== Atg10 (Ubiquitin-like-conjugating enzyme ATG10) in Mus musculus [Q8R1P4] ==

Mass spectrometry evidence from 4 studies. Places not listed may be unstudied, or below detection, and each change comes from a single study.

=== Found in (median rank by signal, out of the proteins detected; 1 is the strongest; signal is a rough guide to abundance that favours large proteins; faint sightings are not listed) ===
  gonadal white adipocytes  rank 4700 of 7600 (1 study)

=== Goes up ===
  TLR9 ligand added vs none, in wild-type B cells stimulated with anti-IgM and anti-CD40 — splenic CD23+ B cells from mice, purified and stimulated in vitro — 1.4× (n=4)
  TLR9 ligand added vs none, in Rock1 knockout B cells stimulated with anti-IgM and anti-CD40 — splenic CD23+ B cells from mice, purified and stimulated in vitro — 1.4× (n=4)
  high-fat diet vs normal chow diet — liver of mice — 1.7× (n=8)

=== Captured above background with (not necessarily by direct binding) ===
  ATG7(1) pull-down vs empty vector pull-down — anti-FLAG pull-downs from Atg7 knockout mouse embryonic fibroblasts — quantified only in ATG7(1) bait (n=3)
  ATG7(2) pull-down vs empty vector pull-down — anti-FLAG pull-downs from Atg7 knockout mouse embryonic fibroblasts — quantified only in ATG7(2) bait (n=3)